Phenol sulfate

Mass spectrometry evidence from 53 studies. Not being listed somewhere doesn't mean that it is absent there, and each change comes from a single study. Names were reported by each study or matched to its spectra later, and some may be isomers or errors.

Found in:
• blood plasma (Homo sapiens)	13 studies
• blood serum (Mus musculus)	6 studies
• blood serum (Homo sapiens)	4 studies
• urine (Homo sapiens)	4 studies
• lung (Mus musculus)	3 studies
• blood plasma (Mus musculus)	3 studies
• skeletal muscle (Bos taurus)	2 studies
• feces (Homo sapiens)	2 studies
• heart (Mus musculus)	2 studies
• colon contents (Mus musculus)	2 studies
• cecal contents (Mus musculus)	2 studies
• right ventricle (Rattus norvegicus)	2 studies
• MDCK cells (Canis lupus familiaris)	1 study
• scalp (Homo sapiens)	1 study
• blood serum (Homo sapiens with Plasmodium falciparum)	1 study
• liver (Homo sapiens)	1 study
• fallopian tube epithelial cells (Homo sapiens)	1 study
• ovarian cancer cells (Homo sapiens)	1 study
• red blood cells (Homo sapiens)	1 study
• cerebrospinal fluid (Homo sapiens)	1 study
• IMR-90 cells (Homo sapiens)	1 study
• clear cell renal cell carcinoma (Homo sapiens)	1 study
• kidney (Homo sapiens)	1 study
• brain (Mus musculus)	1 study
• blood (Mus musculus)	1 study
• feces (Mus musculus)	1 study
• blood plasma (Mus musculus with Plasmodium chabaudi)	1 study
• cecum (Mus musculus)	1 study
• kidney (Mus musculus)	1 study
• liver (Mus musculus)	1 study
• cultured kidney cells (Mus musculus)	1 study
• colon mucosa (Mus musculus)	1 study
• stomach contents (Mus musculus)	1 study
• proximal small intestine contents (Mus musculus)	1 study
• mid small intestine contents (Mus musculus)	1 study
• distal small intestine contents (Mus musculus)	1 study
• bronchoalveolar lavage fluid (Mus musculus)	1 study
• gastrocnemius muscle (Mus musculus)	1 study
• CD8+ T cells (Mus musculus)	1 study
• blood plasma (Rattus norvegicus)	1 study
• feces (microbial community with Homo sapiens)	1 study

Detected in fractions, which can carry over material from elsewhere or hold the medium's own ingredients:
• heart interstitial fluid, interstitial fluid (Mus musculus)	1 study
• kidney interstitial fluid, interstitial fluid (Mus musculus)	1 study
• liver interstitial fluid, interstitial fluid (Mus musculus)	1 study
• lung interstitial fluid, interstitial fluid (Mus musculus)	1 study

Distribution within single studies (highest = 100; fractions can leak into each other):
• Mus musculus: liver interstitial fluid interstitial fluid 100, kidney interstitial fluid interstitial fluid 86, lung interstitial fluid interstitial fluid 18, heart interstitial fluid interstitial fluid 15

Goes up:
• STZ plus high-fat diet (STAM) vs control at 10 weeks of age [serum of male C57BL/6 STAM-model mice at 10 weeks of age]: 2.3× (n=5)
• bleomycin (2 weeks) vs saline [bronchoalveolar lavage fluid of adult male C57BL/6 mice]: 6.2× (n=6)
• bleomycin (4 weeks) vs saline [bronchoalveolar lavage fluid of adult male C57BL/6 mice]: 2.9× (n=6)
• pasture-finished vs grain-finished [cooked pectoralis profundus muscle of Black Angus cattle]: 4.1× (n=18)

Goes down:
• night (ZT17) vs day (ZT5) in db/m mice [EDTA blood plasma of 10-month-old male db/m mice]: 2× (n=3)
• low-fiber purified diet vs chow, both with anti-PD-1 [serum of female C57BL/6J mice bearing subcutaneous tumors]: 4.3× (n=8)
• bleomycin (1 week) vs saline [bronchoalveolar lavage fluid of adult male C57BL/6 mice]: 1.6× (n=6)
• amoxicillin vs vehicle [luminal contents of the distal small intestine of C57BL/6 mice]: 4.6× (n=6)
• week 4 vs week 1 after diagnosis [stool of people with primary Clostridioides difficile infection]: 4.1× (n=36)

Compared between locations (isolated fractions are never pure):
• kidney vs heart [Mus musculus]: 2.1× higher (n=8)
• kidney vs heart interstitial fluid [Mus musculus interstitial fluid]: 4.4× higher (n=8)
• liver vs heart interstitial fluid [Mus musculus interstitial fluid]: 4.7× higher (n=8)